== BMPER (BMP-binding endothelial regulator protein) in Homo sapiens [Q8N8U9] ==

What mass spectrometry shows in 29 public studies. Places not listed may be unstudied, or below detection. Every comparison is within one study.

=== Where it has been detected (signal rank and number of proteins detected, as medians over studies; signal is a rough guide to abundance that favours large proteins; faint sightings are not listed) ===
- lens capsule; rank 440 of 680 (2 studies, 310 to 580)
- midbrain organoids; rank 2200 of 6300 (1 study)
- embryoid bodies; rank 2000 of 4700 (1 study)
- iPSC-derived cardiac cells; rank 3100 of 6800 (1 study)
- iPSC-derived cardiomyocytes; rank 3800 of 8600 (2 studies, 3000 to 4600)
- mesenchymal stem cells; rank 3700 of 6300 (1 study)
- MDA-MB-231 cells; rank 4800 of 9400 (1 study)
- aortic endothelial cells; rank 5300 of 8600 (1 study)

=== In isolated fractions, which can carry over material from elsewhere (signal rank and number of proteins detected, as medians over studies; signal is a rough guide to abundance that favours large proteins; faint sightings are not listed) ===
- HUVEC, culture medium; rank 900 of 3100 (1 study)

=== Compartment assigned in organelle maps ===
- endoplasmic reticulum (UniProt gives secreted); A549 cells

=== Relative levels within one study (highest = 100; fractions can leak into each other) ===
- BT-549 cells 100, MCF7 cells 28, SK-BR-3 cells 28, LCC2 cells 21, down to HCC1187 cells 17

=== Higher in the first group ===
- Sendai virus (8 h) vs uninfected [human fibroblast cells]: 1.4× (n=2)
- narciclasine (24 h) vs DMSO [human HMC3 microglial cells]: 4.9× (n=3)
- day 7 of neuronal induction vs undifferentiated iPSCs [human iPSC-derived cells carrying doxycycline-inducible NGN2, cultured feeder-free]: quantified only in Day 7 neurons (n=3)
- day 14 of neuronal induction vs undifferentiated iPSCs [human iPSC-derived cells carrying doxycycline-inducible NGN2, cultured feeder-free]: quantified only in Day 14 neurons (n=3)
- iPSC-derived endothelial cells (day 21) vs undifferentiated iPSCs [human iPSC-derived endothelial cells vs human induced pluripotent stem cells]: quantified only in iEC (n=3)
- day 3 of neuronal differentiation vs undifferentiated iPSCs [human KOLF2.1J iPSCs differentiated into neurons in culture]: 1.8× (n=5)
- day 7 of neuronal differentiation vs undifferentiated iPSCs [human KOLF2.1J iPSCs differentiated into neurons in culture]: 1.9× (n=5)
- day 4 of differentiation vs day 0 iPSCs [human Ff-I01 iPSCs differentiated into hepatocyte-like cells in 2D culture]: 10× (n=2)
- day 7 of differentiation vs day 0 iPSCs [human Ff-I01 iPSCs differentiated into hepatocyte-like cells in 2D culture]: 8.4× (n=3)
- day 9 of differentiation vs day 0 iPSCs [human Ff-I01 iPSCs differentiated into hepatocyte-like cells in 2D culture]: 8.8× (n=3)
- day 11 of differentiation vs day 0 iPSCs [human Ff-I01 iPSCs differentiated into hepatocyte-like cells in 2D culture]: 4.1× (n=3)
- day 13 of differentiation vs day 0 iPSCs [human Ff-I01 iPSCs differentiated into hepatocyte-like cells in 2D culture]: 2.6× (n=3)
- palbociclib (7 days) vs DMSO [serum-free culture medium of human MDA-MB-231 breast cancer cells]: 1.7× (n=3)
- IL-1β priming vs unprimed [conditioned medium of placenta-derived mesenchymal stromal cells from human donors]: 1.7× (n=3)
- day 3 vs day 0 of neuronal induction, 3D culture [human ReNcell neural stem cells differentiated into neurons]: 1.6× (n=2)
- aging vs control [human WI-38 fibroblast cells]: 7.8×

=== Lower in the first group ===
- triple-negative breast tumor vs matched adjacent non-tumor tissue [surgically resected breast tissue from patients with triple-negative breast cancer]: 5.8× (n=9)
- STM METTL3 inhibitor vs DMSO [secreted proteins in conditioned medium of cultured human cells]: 1.4× (n=4)
- iPSC 201B7 vs parental dermal fibroblasts [human induced pluripotent stem cells 201B7 vs human dermal fibroblasts HDF1388 in culture]: quantified only in Fibroblasts (n=3)
- day 60 vs day 5 of maturation, wild type [human iPSC-derived cardiomyocytes]: 3.5× (n=3)
- day 60 vs day 5 of maturation, cTnC D65A mutant [human iPSC-derived cardiomyocytes]: 5.5× (n=3)
- TGF-β1 vs untreated [conditioned medium of human LX-2 hepatic stellate cell line]: 2.1× (n=4)
- rosiglitazone vs DMSO (4 days) [in vitro differentiated human SGBS adipocytes]: 1.9× (n=4)
- rosiglitazone vs DMSO (8 days) [in vitro differentiated human SGBS adipocytes]: 2× (n=3)
- 10 µM TBBPS vs DMSO (8 days) [in vitro differentiated human SGBS adipocytes]: 1.9× (n=4)
- 10 µM TCBPS vs DMSO (8 days) [in vitro differentiated human SGBS adipocytes]: 2.1× (n=4)

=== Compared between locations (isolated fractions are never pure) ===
- P1 subpopulation vs unfractionated bulk sEVs [Homo sapiens cardiac progenitor cells extracellular vesicles]: 4× lower (n=4)
- P2 subpopulation vs unfractionated bulk sEVs [Homo sapiens cardiac progenitor cells extracellular vesicles]: 2.7× higher (n=4)
- P1 vs P2 subpopulation [small extracellular vesicles from human cardiac progenitor cell cultures, SEC-separated]: 10× lower (n=4)
- P3 vs P2 subpopulation [small extracellular vesicles from human cardiac progenitor cell cultures, SEC-separated]: 2.6× lower (n=4)